**Phosphoproteome of human pancreatic cancer cells after 24 hours of copanlisib versus vehicle [1-343 of 1029]**

Human pancreatic ductal adenocarcinoma cells were given copanlisib or vehicle for 24 hours. Phosphopeptides were then enriched on iron-IMAC and quantified with TMTpro tags. Copanlisib inhibits class I PI3K, mainly p110alpha and p110delta. This lowers PIP3 and so reduces AKT activity and, downstream of it, mTORC1 activity.

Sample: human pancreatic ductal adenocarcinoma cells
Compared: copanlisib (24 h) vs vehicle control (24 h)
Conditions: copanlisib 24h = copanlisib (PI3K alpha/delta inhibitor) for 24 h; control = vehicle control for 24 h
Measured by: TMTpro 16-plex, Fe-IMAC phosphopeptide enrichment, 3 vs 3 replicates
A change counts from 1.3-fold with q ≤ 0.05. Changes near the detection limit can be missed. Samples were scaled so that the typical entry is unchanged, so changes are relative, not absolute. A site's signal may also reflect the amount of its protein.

Of 22000 phosphorylation sites tested, 298 were higher and 731 lower in “copanlisib 24h” than in “control”.

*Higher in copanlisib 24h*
Gene name	Site	Protein id	Description	Factor
EIF4G2	S602 and/or S605	P78344	Eukaryotic translation initiation factor 4 gamma 2	5x
TFAP2D	T230	Q7Z6R9	Transcription factor AP-2-delta	4.5x
BCORL1	S1470	Q5H9F3	BCL-6 corepressor-like protein 1	4.1x
PML	S512	P29590	Protein PML	3.7x
CORO7-PAM16	S465	A0A0A6YYL4	Coronin	3.7x
RFX3	Y584	P48380	Transcription factor RFX3	3.6x
ZNF397	S185	Q8NF99	Zinc finger protein 397	3.5x
NBR1	S497	Q14596	Next to BRCA1 gene 1 protein	3.4x
UBAP2L	S360	Q14157	Ubiquitin-associated protein 2-like	3.4x
PABPC4	S96	Q13310	Polyadenylate-binding protein 4	3.3x
MAP2K2	S76	P36507	Dual specificity mitogen-activated protein kinase kinase 2	3.3x
SRRM1	S530	Q8IYB3	Serine/arginine repetitive matrix protein 1	3.3x
KRT8	T413	P05787	Keratin, type II cytoskeletal 8	3.3x
PABPC1	S96	P11940	Polyadenylate-binding protein 1	3.2x
HSPB1	T202	P04792	Heat shock protein beta-1	3.1x
YEATS2	S124	Q9ULM3	YEATS domain-containing protein 2	3.1x
VGF	S420	O15240	Neurosecretory protein VGF	3.1x
ARID1A	S1751	O14497	AT-rich interactive domain-containing protein 1A	3.1x
TRIP12	S378	A0A6Q8PHK0	E3 ubiquitin-protein ligase TRIP12	3x
KANSL3	S511	Q9P2N6	KAT8 regulatory NSL complex subunit 3	3x
TMPO	S156	P42166	Lamina-associated polypeptide 2, isoform alpha	3x
TXNIP	T349	Q9H3M7	Thioredoxin-interacting protein	3x
PABPC1	S237	P11940	Polyadenylate-binding protein 1	3x
PLEC	S4607	Q15149	Plectin	3x
NIPBL	S709	Q6KC79	Nipped-B-like protein	3x
ZZZ3	S89	Q8IYH5	ZZ-type zinc finger-containing protein 3	2.9x
ZMAT5	S123	Q9UDW3	Zinc finger matrin-type protein 5	2.9x
PHC1	S862	P78364	Polyhomeotic-like protein 1	2.9x
KRT18	S86	P05783	Keratin, type I cytoskeletal 18	2.9x
TRIM28	S784	Q13263	Transcription intermediary factor 1-beta	2.9x
KRT8	S124	P05787	Keratin, type II cytoskeletal 8	2.8x
DOP1B	S650	Q9Y3R5	Protein DOP1B	2.8x
HNRNPM	T665	P52272	Heterogeneous nuclear ribonucleoprotein M	2.8x
RANBP2	S2239	P49792	E3 SUMO-protein ligase RanBP2	2.7x
KRT8	S291	P05787	Keratin, type II cytoskeletal 8	2.7x
KRT8	S31	P05787	Keratin, type II cytoskeletal 8	2.7x
SMCHD1	S38	A6NHR9	Structural maintenance of chromosomes flexible hinge domain-containing protein 1	2.7x
CDK13	T1056	Q14004	Cyclin-dependent kinase 13	2.7x
TUBA1C	T334	Q9BQE3	Tubulin alpha-1C chain	2.6x
ZNF641	S426	Q96N77	Zinc finger protein 641	2.6x
ZNF280C	S76	Q8ND82	Zinc finger protein 280C	2.6x
PDXDC1	S424	Q6P996	Pyridoxal-dependent decarboxylase domain-containing protein 1	2.6x
TRAP1	S568	Q12931	Heat shock protein 75 kDa, mitochondrial	2.6x
RANBP2	S2241	P49792	E3 SUMO-protein ligase RanBP2	2.6x
PABPC1	T321	P11940	Polyadenylate-binding protein 1	2.6x
RNF169	S292	Q8NCN4	E3 ubiquitin-protein ligase RNF169	2.6x
ZNF397	S182	Q8NF99	Zinc finger protein 397	2.6x
TMPO	S159	P42167	Lamina-associated polypeptide 2, isoforms beta/gamma	2.6x
KLF13	S162	Q9Y2Y9	Krueppel-like factor 13	2.6x
MED13L	S1071	Q71F56	Mediator of RNA polymerase II transcription subunit 13-like	2.6x
HSPB1	S98	P04792	Heat shock protein beta-1	2.6x
CDK13	T1058	Q14004	Cyclin-dependent kinase 13	2.6x
HMGXB4	S481	Q9UGU5	HMG domain-containing protein 4	2.6x
HSPB1	S86	P04792	Heat shock protein beta-1	2.5x
HNRNPH1	S54	P31943	Heterogeneous nuclear ribonucleoprotein H	2.5x
SQSTM1	S342	Q13501	Sequestosome-1	2.5x
CDK13	S1054	Q14004	Cyclin-dependent kinase 13	2.5x
KRT8	S258	P05787	Keratin, type II cytoskeletal 8	2.5x
XPO5	S401	Q9HAV4	Exportin-5	2.5x
HSPB1	S199	P04792	Heat shock protein beta-1	2.5x
GPAT4	S136	Q86UL3	Glycerol-3-phosphate acyltransferase 4	2.5x
TXNIP	S361	Q9H3M7	Thioredoxin-interacting protein	2.5x
SIDT2	S389	Q8NBJ9	SID1 transmembrane family member 2	2.5x
EIF2AK2	S438	P19525	Interferon-induced, double-stranded RNA-activated protein kinase	2.5x
NHSL1	S1377	Q5SYE7	NHS-like protein 1	2.5x
ZBTB38	S244	Q8NAP3	Zinc finger and BTB domain-containing protein 38	2.5x
GTSE1	S322	Q9NYZ3	G2 and S phase-expressed protein 1	2.5x
HMCES	T5	Q96FZ2	Abasic site processing protein HMCES	2.4x
TUBA1C	S54	Q9BQE3	Tubulin alpha-1C chain	2.4x
INTS1	S104	Q8N201	Integrator complex subunit 1	2.4x
TUBA1C	T73	Q9BQE3	Tubulin alpha-1C chain	2.4x
SMC1A	S358	Q14683	Structural maintenance of chromosomes protein 1A	2.4x
PABPC4	T304	Q13310	Polyadenylate-binding protein 4	2.4x
CAPN15	S456	O75808	Calpain-15	2.4x
HNRNPA2B1	T140	P22626	Heterogeneous nuclear ribonucleoproteins A2/B1	2.4x
KRT18	S18	P05783	Keratin, type I cytoskeletal 18	2.4x
PMS2	T285	P54278	Mismatch repair endonuclease PMS2	2.4x
ABCF3	S308	Q9NUQ8	ATP-binding cassette sub-family F member 3	2.4x
PABPC4	S322	Q13310	Polyadenylate-binding protein 4	2.4x
KRT8	S247	P05787	Keratin, type II cytoskeletal 8	2.3x
MED13L	S1067	Q71F56	Mediator of RNA polymerase II transcription subunit 13-like	2.3x
EP400	T1726	Q96L91	E1A-binding protein p400	2.3x
PCBP2	S111	Q15366	Poly(rC)-binding protein 2	2.3x
RHBDF2	S385	Q6PJF5	Inactive rhomboid protein 2	2.3x
HMGXB4	S480	Q9UGU5	HMG domain-containing protein 4	2.3x
NCL	S580	P19338	Nucleolin	2.3x
RANBP2	S86	P49792	E3 SUMO-protein ligase RanBP2	2.3x
TUBB4B	S172	P68371	Tubulin beta-4B chain	2.3x
PABPC4	S206	Q13310	Polyadenylate-binding protein 4	2.3x
KRT8	S34	P05787	Keratin, type II cytoskeletal 8	2.3x
RPL3	S13	P39023	Large ribosomal subunit protein uL3	2.3x
TUBA1C	T41	Q9BQE3	Tubulin alpha-1C chain	2.3x
KANSL3	S515	Q9P2N6	KAT8 regulatory NSL complex subunit 3	2.3x
SP100	S476	P23497	Nuclear autoantigen Sp-100	2.3x
KRT8	S243	P05787	Keratin, type II cytoskeletal 8	2.3x
TP53BP1	T321	Q12888	TP53-binding protein 1	2.2x
HIVEP1	S782	F5H212	Zinc finger protein 40	2.2x
RNF169	S339	Q8NCN4	E3 ubiquitin-protein ligase RNF169	2.2x
SUMO1	S32	P63165	Small ubiquitin-related modifier 1	2.2x
DENND5B	S1079	Q6ZUT9	DENN domain-containing protein 5B	2.2x
LARP4B	S169	Q92615	La-related protein 4B	2.2x
CHD4	S1544	Q14839	Chromodomain-helicase-DNA-binding protein 4	2.2x
KRT8	S253	P05787	Keratin, type II cytoskeletal 8	2.2x
ZNF280C	S80	Q8ND82	Zinc finger protein 280C	2.2x
KRT8	S478	P05787	Keratin, type II cytoskeletal 8	2.2x
PABPC1	T319	P11940	Polyadenylate-binding protein 1	2.2x
SP100	S362	P23497	Nuclear autoantigen Sp-100	2.2x
DLAT	S358	P10515	Dihydrolipoyllysine-residue acetyltransferase component of pyruvate dehydrogenase complex, mitochondrial	2.2x
PRKRA	S167	O75569	Interferon-inducible double-stranded RNA-dependent protein kinase activator A	2.2x
NONO	S212	Q15233	Non-POU domain-containing octamer-binding protein	2.2x
PABPC1	S315	P11940	Polyadenylate-binding protein 1	2.2x
PLEKHG5	S903	O94827	Pleckstrin homology domain-containing family G member 5	2.2x
ZNF362	S410	Q5T0B9	Zinc finger protein 362	2.2x
KRT8	S477	P05787	Keratin, type II cytoskeletal 8	2.2x
TMPO	S158	P42167	Lamina-associated polypeptide 2, isoforms beta/gamma	2.2x
APRT	S15	P07741	Adenine phosphoribosyltransferase	2.1x
NAB2	S479	Q15742	NGFI-A-binding protein 2	2.1x
ZNF516	T930	Q92618	Zinc finger protein 516	2.1x
PABPC4	S319	Q13310	Polyadenylate-binding protein 4	2.1x
TMPO	T160	P42167	Lamina-associated polypeptide 2, isoforms beta/gamma	2.1x
IFNGR2	S324	P38484	Interferon gamma receptor 2	2.1x
RANBP2	S2242	P49792	E3 SUMO-protein ligase RanBP2	2.1x
NOL9	S487	Q5SY16	Polynucleotide 5'-hydroxyl-kinase NOL9	2.1x
CORO7-PAM16	S462	A0A0A6YYL4	Coronin	2.1x
NSD2	S614	O96028	Histone-lysine N-methyltransferase NSD2	2.1x
KRT8	S410	P05787	Keratin, type II cytoskeletal 8	2.1x
MYO10	T1882	Q9HD67	Unconventional myosin-X	2.1x
DHFR	S168	P00374	Dihydrofolate reductase	2.1x
RAD23B	T155	P54727	UV excision repair protein RAD23 homolog B	2.1x
TMEM154	S174	Q6P9G4	Transmembrane protein 154	2.1x
TUBB4B	S75	P68371	Tubulin beta-4B chain	2.1x
ZNF609	S379	O15014	Zinc finger protein 609	2.1x
SP100	S157	P23497	Nuclear autoantigen Sp-100	2.1x
NOM1	S589	Q5C9Z4	Nucleolar MIF4G domain-containing protein 1	2.1x
GAK	S73	O14976	Cyclin-G-associated kinase	2x
CCDC9B	S55	Q6ZUT6	Coiled-coil domain-containing protein 9B	2x
IGF2BP3	S481	O00425	Insulin-like growth factor 2 mRNA-binding protein 3	2x
SRRM2	S271	Q9UQ35	Serine/arginine repetitive matrix protein 2	2x
CECR2	S605	Q9BXF3	Cat eye syndrome critical region protein 2	2x
ZBTB38	S947	Q8NAP3	Zinc finger and BTB domain-containing protein 38	2x
SUMO3	S27	P55854	Small ubiquitin-related modifier 3	2x
POM121	S381	Q96HA1	Nuclear envelope pore membrane protein POM 121	2x
FLNA	T48	P21333	Filamin-A	2x
SRRM2	S268	Q9UQ35	Serine/arginine repetitive matrix protein 2	2x
GTSE1	S454	Q9NYZ3	G2 and S phase-expressed protein 1	2x
SNX6	S116	Q9UNH7	Sorting nexin-6	2x
RSF1	S224	Q96T23	Remodeling and spacing factor 1	2x
CHD2	S1091	O14647	Chromodomain-helicase-DNA-binding protein 2	2x
HSPH1	S510	Q92598	Heat shock protein 105 kDa	2x
ZNF34	S113	Q8IZ26	Zinc finger protein 34	2x
TP53BP1	S119	Q12888	TP53-binding protein 1	2x
ZMYND8	S28 and/or S29 and/or S33	Q9ULU4	MYND-type zinc finger-containing chromatin reader ZMYND8	2x
RPS20	S93	P60866	Small ribosomal subunit protein uS10	2x
KRT8	S475	P05787	Keratin, type II cytoskeletal 8	2x
SQSTM1	T269	Q13501	Sequestosome-1	2x
NONO	S209	Q15233	Non-POU domain-containing octamer-binding protein	2x
ARHGAP5	S1195	Q13017	Rho GTPase-activating protein 5	2x
KRT8	S280	P05787	Keratin, type II cytoskeletal 8	2x
KRBA1	S253	A5PL33	Protein KRBA1	2x
THOC5	S28	Q13769	THO complex subunit 5	2x
BOD1L1	S1108	Q8NFC6	Biorientation of chromosomes in cell division protein 1-like 1	2x
TP53BP1	S993	Q12888	TP53-binding protein 1	2x
CALM3	S82	P0DP25	Calmodulin-3	2x
HNRNPA2B1	S198	P22626	Heterogeneous nuclear ribonucleoproteins A2/B1	2x
EZH2	S366	Q15910	Histone-lysine N-methyltransferase EZH2	2x
DPH1	S419	Q9BZG8	Diphthamide biosynthesis protein 1	2x
PRR12	S865	Q9ULL5	Proline-rich protein 12	1.9x
KAT6B	T1275	Q8WYB5	Histone acetyltransferase KAT6B	1.9x
PRKDC	S503	P78527	DNA-dependent protein kinase catalytic subunit	1.9x
CTR9	S1066	Q6PD62	RNA polymerase-associated protein CTR9 homolog	1.9x
ZEB1	S313	P37275	Zinc finger E-box-binding homeobox 1	1.9x

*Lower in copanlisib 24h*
Symbol	Site	Accession	Description	Factor
RPS6	S244	P62753	Small ribosomal subunit protein eS6	18x
AKT1S1	T246	Q96B36	Proline-rich AKT1 substrate 1	9.3x
DONSON	S34	Q9NYP3	Protein downstream neighbor of Son	8.8x
AKT1S1	S183	Q96B36	Proline-rich AKT1 substrate 1	6.3x
POLE	T2023	Q07864	DNA polymerase epsilon catalytic subunit A	5.8x
EXO1	S659	Q9UQ84	Exonuclease 1	5.8x
HERC1	S1406	Q15751	Probable E3 ubiquitin-protein ligase HERC1	5.1x
RECQL	S603	P46063	ATP-dependent DNA helicase Q1	4.7x
FOXK2	S170	Q01167	Forkhead box protein K2	4.7x
CLSPN	S1289	Q9HAW4	Claspin	4.6x
H1-5	T138	P16401	Histone H1.5	4.6x
ADAM9	T735	Q13443	Disintegrin and metalloproteinase domain-containing protein 9	4.5x
CLSPN	S83	Q9HAW4	Claspin	4.4x
EEPD1	S428	Q7L9B9	Endonuclease/exonuclease/phosphatase family domain-containing protein 1	4.4x
KMT2A	T2525	Q03164	Histone-lysine N-methyltransferase 2A	4.3x
DDX17	S676	Q92841	Probable ATP-dependent RNA helicase DDX17	4.3x
EXO1	S664	Q9UQ84	Exonuclease 1	4x
SLC19A1	S225	P41440	Reduced folate transporter	4x
NSD2	S102	O96028	Histone-lysine N-methyltransferase NSD2	4x
ZBED4	S609	O75132	Zinc finger BED domain-containing protein 4	3.9x
BABAM1	S29	Q9NWV8	BRISC and BRCA1-A complex member 1	3.9x
ATAD2	S1255	Q6PL18	ATPase family AAA domain-containing protein 2	3.9x
ORC1	S287	Q13415	Origin recognition complex subunit 1	3.9x
OBI1	S210	Q5W0B1	ORC ubiquitin ligase 1	3.8x
STX12	S142	Q86Y82	Syntaxin-12	3.8x
POLE3	S122	Q9NRF9	DNA polymerase epsilon subunit 3	3.8x
MKI67	T2692	P46013	Proliferation marker protein Ki-67	3.8x
KIF18B	S686	Q86Y91	Kinesin-like protein KIF18B	3.7x
POM121	T497	Q96HA1	Nuclear envelope pore membrane protein POM 121	3.7x
POM121	S500	Q96HA1	Nuclear envelope pore membrane protein POM 121	3.7x
DTL	S679	Q9NZJ0	Denticleless protein homolog	3.6x
DNTTIP2	S49	Q5QJE6	Deoxynucleotidyltransferase terminal-interacting protein 2	3.6x
SMARCC1	T398	Q92922	SWI/SNF complex subunit SMARCC1	3.6x
NOLC1	T597	Q14978	Nucleolar and coiled-body phosphoprotein 1	3.5x
NOP2	S675	P46087	28S rRNA (cytosine(4447)-C(5))-methyltransferase	3.5x
GOLGA4	S78	Q13439	Golgin subfamily A member 4	3.5x
GPRIN1	S229	Q7Z2K8	G protein-regulated inducer of neurite outgrowth 1	3.5x
CHAF1A	T259	Q13111	Chromatin assembly factor 1 subunit A	3.5x
NOC2L	S58	Q9Y3T9	Nucleolar complex protein 2 homolog	3.5x
RANBP2	T2610	P49792	E3 SUMO-protein ligase RanBP2	3.5x
OSBPL6	S9	Q9BZF3	Oxysterol-binding protein-related protein 6	3.5x
MDC1	T157	Q14676	Mediator of DNA damage checkpoint protein 1	3.5x
NOP2	S67	P46087	28S rRNA (cytosine(4447)-C(5))-methyltransferase	3.5x
ATAD2B	S1294	Q9ULI0	ATPase family AAA domain-containing protein 2B	3.4x
HNRNPA1	S199	P09651	Heterogeneous nuclear ribonucleoprotein A1	3.4x
ATAD2	S1190	Q6PL18	ATPase family AAA domain-containing protein 2	3.4x
CENPE	S2654	Q02224	Centromere-associated protein E	3.4x
PRPF3	S176	O43395	U4/U6 small nuclear ribonucleoprotein Prp3	3.4x
POLR1G	S285	O15446	DNA-directed RNA polymerase I subunit RPA34	3.4x
EXO1	S815	Q9UQ84	Exonuclease 1	3.4x
ORC2	T226	Q13416	Origin recognition complex subunit 2	3.4x
RRBP1	S615	Q9P2E9	Ribosome-binding protein 1	3.4x
ZKSCAN1	S551	P17029	Zinc finger protein with KRAB and SCAN domains 1	3.3x
CDT1	S45	Q9H211	DNA replication factor Cdt1	3.3x
C2CD5	S321	Q86YS7	C2 domain-containing protein 5	3.3x
POM121	S501	Q96HA1	Nuclear envelope pore membrane protein POM 121	3.3x
ATAD2	S342	Q6PL18	ATPase family AAA domain-containing protein 2	3.2x
H1-4	T18	P10412	Histone H1.4	3.2x
EIF4B	T420	P23588	Eukaryotic translation initiation factor 4B	3.2x
H1-3	T147	P16402	Histone H1.3	3.2x
ATF6	T166	P18850	Cyclic AMP-dependent transcription factor ATF-6 alpha	3.2x
WIZ	S1134	O95785	WIZ zinc finger	3.2x
H1-4	T146	P10412	Histone H1.4	3.2x
CDCA2	S309	Q69YH5	Cell division cycle-associated protein 2	3.2x
RRP36	S73	Q96EU6	Ribosomal RNA processing protein 36 homolog	3.2x
CASP8AP2	T1340	Q9UKL3	CASP8-associated protein 2	3.1x
ZNF286A	S41	Q9HBT8	Zinc finger protein 286A	3.1x
RRM2	S20	P31350	Ribonucleoside-diphosphate reductase subunit M2	3.1x
NARF	S451	Q9UHQ1	Nuclear prelamin A recognition factor	3.1x
RPS6	S236	P62753	Small ribosomal subunit protein eS6	3.1x
OSBPL3	S425	Q9H4L5	Oxysterol-binding protein-related protein 3	3.1x
SINHCAF	T218	Q9NP50	SIN3-HDAC complex-associated factor	3.1x
NUMA1	T2055	Q14980	Nuclear mitotic apparatus protein 1	3.1x
APTX	S135	Q7Z2E3	Aprataxin	3.1x
MIS18BP1	T653	Q6P0N0	Mis18-binding protein 1	3.1x
RSL1D1	S427	O76021	Ribosomal L1 domain-containing protein 1	3.1x
RPP38	T234	P78345	Ribonuclease P protein subunit p38	3x
EGFR	Y1197	P00533	Epidermal growth factor receptor	3x
MKI67	S352	P46013	Proliferation marker protein Ki-67	3x
AFAP1	S711	Q8N556	Actin filament-associated protein 1	3x
ANKRD11	T1419	Q6UB99	Ankyrin repeat domain-containing protein 11	3x
ZNF106	T443	Q9H2Y7	Zinc finger protein 106	3x
CASP8AP2	S567	Q9UKL3	CASP8-associated protein 2	3x
DDX21	S71	Q9NR30	Nucleolar RNA helicase 2	3x
CDC25B	S178	P30305	M-phase inducer phosphatase 2	3x
CHAF1B	S428	Q13112	Chromatin assembly factor 1 subunit B	3x
MKI67	S1679	P46013	Proliferation marker protein Ki-67	3x
CLCC1	S532	Q96S66	Chloride channel CLIC-like protein 1	3x
MKI67	S2952	P46013	Proliferation marker protein Ki-67	2.9x
LARP4	S647	Q71RC2	La-related protein 4	2.9x
MKI67	S1740	P46013	Proliferation marker protein Ki-67	2.9x
ERBIN	S857	Q96RT1	Erbin	2.9x
RANBP2	S1613	P49792	E3 SUMO-protein ligase RanBP2	2.9x
RNF169	T391	Q8NCN4	E3 ubiquitin-protein ligase RNF169	2.9x
ATAD2	S337	Q6PL18	ATPase family AAA domain-containing protein 2	2.9x
UTP14A	T541	Q9BVJ6	U3 small nucleolar RNA-associated protein 14 homolog A	2.9x
CEBPZ	T156	Q03701	CCAAT/enhancer-binding protein zeta	2.9x
MYO18A	T228	Q92614	Unconventional myosin-XVIIIa	2.9x
ATAD2B	S1321	Q9ULI0	ATPase family AAA domain-containing protein 2B	2.9x
SPDL1	S555	Q96EA4	Protein Spindly	2.9x
CEP72	S404	Q9P209	Centrosomal protein of 72 kDa	2.8x
CLSPN	S810	Q9HAW4	Claspin	2.8x
C15orf39	S586	Q6ZRI6	Uncharacterized protein C15orf39	2.8x
MTFR1	S290	Q15390	Mitochondrial fission regulator 1	2.8x
CNOT3	S299	O75175	CCR4-NOT transcription complex subunit 3	2.8x
NCBP3	T413	Q53F19	Nuclear cap-binding protein subunit 3	2.8x
EHMT2	S119	Q96KQ7	Histone-lysine N-methyltransferase EHMT2	2.8x
RAE1	S209	P78406	mRNA export factor RAE1	2.8x
CENPF	S3023	P49454	Centromere protein F	2.8x
PHF20	S159	Q9BVI0	PHD finger protein 20	2.8x
BAZ1B	S349	Q9UIG0	Tyrosine-protein kinase BAZ1B	2.8x
MYBL1	T541	P10243	Myb-related protein A	2.8x
MICAL3	S1321	Q7RTP6	[F-actin]-monooxygenase MICAL3	2.8x
KMT2A	S926	Q03164	Histone-lysine N-methyltransferase 2A	2.8x
ABCD3	S40	P28288	ATP-binding cassette sub-family D member 3	2.8x
ESCO2	S75	Q56NI9	N-acetyltransferase ESCO2	2.8x
H1-3	T18	P16402	Histone H1.3	2.8x
EIF4B	S425	P23588	Eukaryotic translation initiation factor 4B	2.8x
SPEN	T2421	Q96T58	Msx2-interacting protein	2.8x
RFC1	S312	P35251	Replication factor C subunit 1	2.8x
PPRC1	T1391	Q5VV67	Peroxisome proliferator-activated receptor gamma coactivator-related protein 1	2.8x
MIS18BP1	T149	Q6P0N0	Mis18-binding protein 1	2.8x
SCD	S203	O00767	Stearoyl-CoA desaturase	2.7x
NOLC1	S643	Q14978	Nucleolar and coiled-body phosphoprotein 1	2.7x
TCOF1	S583	Q13428	Treacle protein	2.7x
NOLC1	T607	Q14978	Nucleolar and coiled-body phosphoprotein 1	2.7x
CLSPN	S1314	Q9HAW4	Claspin	2.7x
LIMA1	S726	Q9UHB6	LIM domain and actin-binding protein 1	2.7x
ESF1	S153	Q9H501	ESF1 homolog	2.7x
RIF1	S2196	Q5UIP0	Telomere-associated protein RIF1	2.7x
MYO9A	S1230	B2RTY4	Unconventional myosin-IXa	2.7x
SLC2A12	S244	Q8TD20	Solute carrier family 2, facilitated glucose transporter member 12	2.7x
RRP15	T104	Q9Y3B9	RRP15-like protein	2.7x
MYBBP1A	S1243	Q9BQG0	Myb-binding protein 1A	2.7x
ZFX	S543	P17010	Zinc finger X-chromosomal protein	2.7x
TACC1	S465	O75410	Transforming acidic coiled-coil-containing protein 1	2.7x
CACTIN	T162	Q8WUQ7	Splicing factor Cactin	2.7x
MYBBP1A	S1290	Q9BQG0	Myb-binding protein 1A	2.7x
CENPC	T130	Q03188	Centromere protein C	2.7x
BARD1	T299	Q99728	BRCA1-associated RING domain protein 1	2.7x
CLSPN	S703	Q9HAW4	Claspin	2.7x
NOPCHAP1	S178	Q8N5I9	NOP protein chaperone 1	2.7x
CDCA2	S936	Q69YH5	Cell division cycle-associated protein 2	2.7x
PCM1	S431	Q15154	Pericentriolar material 1	2.7x
FOXK1	S223	P85037	Forkhead box protein K1	2.6x
EXO1	S744	Q9UQ84	Exonuclease 1	2.6x
EIF4B	S424	P23588	Eukaryotic translation initiation factor 4B	2.6x
RB1	Y805	P06400	Retinoblastoma-associated protein	2.6x
RRN3	S44	Q9NYV6	RNA polymerase I-specific transcription initiation factor RRN3	2.6x
ZNF644	T165	Q9H582	Zinc finger protein 644	2.6x
CLSPN	S808	Q9HAW4	Claspin	2.6x
RIF1	S1454	Q5UIP0	Telomere-associated protein RIF1	2.6x
MKI67	T1869	P46013	Proliferation marker protein Ki-67	2.6x
CASP8AP2	T565	Q9UKL3	CASP8-associated protein 2	2.6x
PTTG1	S165	O95997	Securin	2.6x
TMEM245	T36	Q9H330	Transmembrane protein 245	2.6x
NSD2	S437	O96028	Histone-lysine N-methyltransferase NSD2	2.6x
RSL1D1	S396	O76021	Ribosomal L1 domain-containing protein 1	2.6x
RUBCN	S266	Q92622	Run domain Beclin-1-interacting and cysteine-rich domain-containing protein	2.6x
BUB1	S593	O43683	Mitotic checkpoint serine/threonine-protein kinase BUB1	2.6x
CCDC71	S208	Q8IV32	Coiled-coil domain-containing protein 71	2.6x
MBOAT2	T474	Q6ZWT7	Membrane-bound glycerophospholipid O-acyltransferase 2	2.6x
MRE11	S676	P49959	Double-strand break repair protein MRE11	2.6x
CGAS	T68	Q8N884	Cyclic GMP-AMP synthase	2.6x
CDK1	Y19	P06493	Cyclin-dependent kinase 1	2.6x
LIMA1	S225	Q9UHB6	LIM domain and actin-binding protein 1	2.6x
KAT7	T88	O95251	Histone acetyltransferase KAT7	2.6x
CDCA7L	T129	Q96GN5	Cell division cycle-associated 7-like protein	2.6x
OFD1	S686	O75665	Centriole and centriolar satellite protein OFD1	2.5x
RB1	S807	P06400	Retinoblastoma-associated protein	2.5x
MSX1	S136	P28360	Homeobox protein MSX-1	2.5x
UHRF1	S639	Q96T88	E3 ubiquitin-protein ligase UHRF1	2.5x

The largest drops include RPS6 S244 and both the AKT site (T246) and the mTORC1 site (S183) on PRAS40 (AKT1S1), as expected when the PI3K-AKT-mTORC1 axis is blocked. Many falling sites lie on replication and checkpoint proteins such as claspin, DONSON, POLE, EXO1 and ORC1, which fits fewer cells progressing through S phase. Some of these site changes may reflect lower amounts of the proteins themselves rather than altered phosphorylation.